## CML8 Probable calcium-binding protein CML8, Oryza sativa

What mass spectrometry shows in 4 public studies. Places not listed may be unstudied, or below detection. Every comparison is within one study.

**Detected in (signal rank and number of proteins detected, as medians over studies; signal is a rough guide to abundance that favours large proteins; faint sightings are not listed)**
- leaf — #2400 of 3800 (2 studies, 540 to 4200)
- shoot (Oryza sativa with Rhizoctonia solani) — #2600 of 4300 (1 study)
- shoot — #2800 of 4300 (1 study)
- seed — #4000 of 6000 (1 study)